== Trypanosoma cruzi TCDM_04545, Mitochondrial import receptor subunit ==

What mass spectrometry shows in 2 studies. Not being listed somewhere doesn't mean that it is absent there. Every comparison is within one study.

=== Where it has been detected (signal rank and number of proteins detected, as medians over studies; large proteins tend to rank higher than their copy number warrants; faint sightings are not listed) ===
cultured cells; no. 660 of 3400 (2 studies, 380 to 930)
cultured cells (Trypanosoma cruzi with Rattus norvegicus); no. 1700 of 3100 (1 study)

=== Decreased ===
Trypanosoma cruzi Sylvio X10 metacyclic trypomastigotes purified from culture vs Trypanosoma cruzi Sylvio X10 epimastigotes from axenic culture; metacyclic trypomastigotes vs epimastigotes: 1.4-fold (n=4)
Trypanosoma cruzi Sylvio X10 amastigotes purified from infected H9-C2 cardiomyocyte cultures vs Trypanosoma cruzi Sylvio X10 epimastigotes from axenic culture; amastigotes vs epimastigotes: 2.6-fold (n=4)
Trypanosoma cruzi Sylvio X10 cell culture-derived trypomastigotes from infected H9-C2 cardiomyocyte cultures vs Trypanosoma cruzi Sylvio X10 epimastigotes from axenic culture; cell-derived trypomastigotes vs epimastigotes: 2-fold (n=4)